# Ornithine aminotransferase, mitochondrial (Oat) in Drosophila melanogaster

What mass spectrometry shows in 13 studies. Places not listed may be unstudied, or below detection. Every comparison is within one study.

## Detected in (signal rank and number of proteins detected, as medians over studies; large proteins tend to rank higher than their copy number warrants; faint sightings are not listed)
- prepupa  #360 of 6900 (1 study)
- larva  #510 of 5100 (2 studies, 440 to 580)
- flight muscle  #660 of 2200 (1 study)
- S2R+ cells  #990 of 4200 (1 study)
- testis  #1200 of 5700 (1 study)
- whole body  #1200 of 3100 (3 studies, 670 to 2100)
- head  #1800 of 4600 (4 studies, 330 to 1800)

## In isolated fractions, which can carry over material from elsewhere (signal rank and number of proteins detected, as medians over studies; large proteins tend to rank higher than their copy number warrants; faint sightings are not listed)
- L2-4 cells, membranes  #380 of 3900 (1 study)
- L2-4 cells, soluble nuclear extract  #670 of 3800 (1 study)
- L2-4 cells, cytoplasm  #790 of 3300 (1 study)
- L2-4 cells, chromatin  #960 of 3400 (1 study)

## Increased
- dissected guts of adult male Drosophila melanogaster | P. entomophila infection (6 h) vs uninfected | 1.6× (n=5)

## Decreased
- fat body of third instar Drosophila melanogaster larvae | POLγ exonuclease-deficient mtDNA mutator vs tamas wild-type control | 4.9× (n=4)
- whole third instar Drosophila melanogaster larvae | POLγ exonuclease-deficient mtDNA mutator vs tamas wild-type control | 3.5× (n=4)